## CG10162 – Tr-type G domain-containing protein, Drosophila melanogaster [Q9VV61]

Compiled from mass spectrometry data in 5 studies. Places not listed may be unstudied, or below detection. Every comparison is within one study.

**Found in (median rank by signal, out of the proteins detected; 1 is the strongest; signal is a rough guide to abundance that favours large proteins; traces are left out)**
prepupa	#2500 of 6900 (1 study)
testis	#2500 of 5700 (1 study)
larva	#2500 of 5100 (2 studies, 1800 to 3200)

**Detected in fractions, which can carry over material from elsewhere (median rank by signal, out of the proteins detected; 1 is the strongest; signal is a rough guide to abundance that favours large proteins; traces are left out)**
Kc167 cells, nucleus	#39 of 3600 (1 study)

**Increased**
wing imaginal discs of third-instar larvae of Drosophila melanogaster | RpS3 heterozygous mutant vs wild type | 2-fold (n=3)

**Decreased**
wing imaginal discs of third-instar larvae of Drosophila melanogaster | additional heterozygous Xrp1 M2-73 mutation vs RpS3 heterozygous mutant alone | 1.6-fold (n=3)